**Saccharomyces cerevisiae YJR096W (Uncharacterized oxidoreductase YJR096W)**

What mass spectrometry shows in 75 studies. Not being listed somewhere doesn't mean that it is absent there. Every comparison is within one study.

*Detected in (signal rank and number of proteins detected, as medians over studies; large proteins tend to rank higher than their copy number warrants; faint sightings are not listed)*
* colonies: no. 870 of 2500 (1 study)
* meiotic cells: no. 1000 of 2600 (1 study)
* cultured cells: no. 1400 of 3300 (66 studies, middle half 770 to 1800)

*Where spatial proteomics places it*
* cytosol: yeast cells

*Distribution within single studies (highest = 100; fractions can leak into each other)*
* fractions of cultured cells: whole 100, crude membranes 18, ER membranes, Rtn1 immunoisolation 12, carbonate-washed membranes 11

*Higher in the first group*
* wild-type Saccharomyces cerevisiae cells grown in SCD medium | tunicamycin (4 h) vs untreated | 6.8-fold (n=4)
* wild-type Saccharomyces cerevisiae cells grown in SCD medium | rpn4 deletion vs wild type, both untreated | 1.9-fold (n=4)
* wild-type Saccharomyces cerevisiae cells grown in SCD medium | tunicamycin (4 h) vs untreated, in rpn4 deletion cells | 4-fold (n=4)
* Saccharomyces cerevisiae chemostat cultures at dilution rate 0.2 per hour | nitrogen limitation (C/N 50) vs carbon limitation | 1.3-fold (n=2)
* Saccharomyces cerevisiae cells grown in synthetic complete glucose medium | ups1Δ vs wild type | 2-fold (n=4)
* Saccharomyces cerevisiae cells | 42 °C for 60 min vs 25 °C, wild type | 4-fold (n=3)
* Saccharomyces cerevisiae cells | 37 °C for 60 min vs 25 °C, wild type | 4.7-fold (n=2)
* Saccharomyces cerevisiae BY4741 cells grown in YPD | 41°C for 4 h vs 25°C, in wild-type | 2.3-fold (n=3)
* formaldehyde cross-linked total lysate (low-speed clarified) of Saccharomyces cerevisiae cells expressing Myc-tagged Tpk3 | heat stress (39 C) vs unstressed | 5.3-fold (n=3)
* high-speed sedimentation fractions of cross-linked lysate of Saccharomyces cerevisiae cells expressing Myc-tagged Tpk3 | heat stress (39 C) vs unstressed, supernatant fraction | 4.9-fold (n=3)
* Saccharomyces cerevisiae BY4741 cells | 2 h glycerol at 37°C vs glucose, wild type | 1.7-fold (n=4)
* clarified lysate of Saccharomyces cerevisiae BY4742 cells from log-phase culture | desiccated and rehydrated soluble fraction vs total lysate | 1.9-fold (n=3)
* whole-cell homogenate of Saccharomyces cerevisiae (strain SSY122) cells grown in SCD medium | 8 mM DTT (2 h) vs untreated | 3.3-fold (n=3)
* whole-cell homogenate of Saccharomyces cerevisiae (strain SSY122) cells grown in SCD medium | 2 ug/ml tunicamycin (3 h) vs untreated | 4.6-fold (n=3)
* Saccharomyces cerevisiae cells | ethanol vs glucose as carbon source, wild type | 7.6-fold (n=4)
* haploid Saccharomyces cerevisiae cells grown in SCD medium | prior heat shock vs no heat shock, 1 h glucose starvation | 2.4-fold (n=4)
* haploid Saccharomyces cerevisiae cells grown in SCD medium | prior heat shock vs no heat shock, 20 h glucose starvation | 2.5-fold (n=4)
* haploid Saccharomyces cerevisiae cells grown in SCD medium | prior heat shock vs no heat shock, 1 h glucose starvation with antimycin A | 2.2-fold (n=4)
* haploid Saccharomyces cerevisiae cells grown in SCD medium | prior heat shock vs no heat shock, 20 h glucose starvation with antimycin A | 3.4-fold (n=4)
* mitochondria isolated from Saccharomyces cerevisiae YPH499 cells | 37 °C vs 23 °C in wild type | 5.5-fold (n=4)

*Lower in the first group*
* Saccharomyces cerevisiae P1 strain colonies grown 4 days on GMA medium | whi2 deletion vs wild type | 1.9-fold (n=3)
* Saccharomyces cerevisiae P1 strain colonies grown 4 days on GMA medium | psr1 psr2 double deletion vs wild type | 2.1-fold (n=3)
* glucose-limited chemostat cultures of Saccharomyces cerevisiae CEN.PK113-7D | two-compartment scale-down system with glucose gradients vs single well-mixed chemostat | 1.9-fold (n=18)
* diploid wine yeast Saccharomyces cerevisiae cultures grown in the glycerol evolution medium (glycerol, phenylalanine, threonine) | glycerol-evolved clones vs parental strain, grown in the glycerol evolution medium | 2.8-fold (n=3)
* Saccharomyces cerevisiae cells | Hsf1 depletion with Msn2/Msn4 deletion vs wild type, at 37 °C for 60 min | 3.6-fold (n=2)
* Saccharomyces cerevisiae cells | Hsf1 depletion with Msn2/Msn4 deletion vs wild type, at 42 °C for 60 min | 4-fold (n=3)
* Saccharomyces cerevisiae anchor-away strain cells | Hsf1 depletion with Msn2/Msn4 deletion vs control strain, at 37 °C for 30 min | 5-fold (n=3)
* Saccharomyces cerevisiae cells | 2 h recovery vs YPE growth, wild type | 1.8-fold (n=3)
* Saccharomyces cerevisiae BY4741 rrp6 deletion cells vs Saccharomyces cerevisiae BY4741 wild-type cells | rrp6 deletion vs wild type, both naive | 2.2-fold (n=4)
* Saccharomyces cerevisiae BY4741 cells grown in YPD | tif51A-3 eIF5A mutant vs wild-type, both at 25°C | 2-fold (n=3)
* Saccharomyces cerevisiae W303-derived yeast cells | pho81 deletion vs wild type, both under phosphate starvation | 2.1-fold (n=3)
* Saccharomyces cerevisiae W303-derived yeast cells | atg13 pho81 double deletion vs wild type, both under phosphate starvation | 2-fold (n=3)
* Saccharomyces cerevisiae W303-derived yeast cells | atg13 pho81 double deletion vs wild type, both under nitrogen starvation | 1.5-fold (n=3)
* whole cells of Saccharomyces cerevisiae strain BY4741 | oleate vs glucose as carbon source | 4.5-fold (n=4)
* mitochondria isolated from Saccharomyces cerevisiae YPH499 cells | Sam37 S194E,S199E,T201E phosphomimetic mutant vs wild type, both at 37 °C | 1.9-fold (n=4)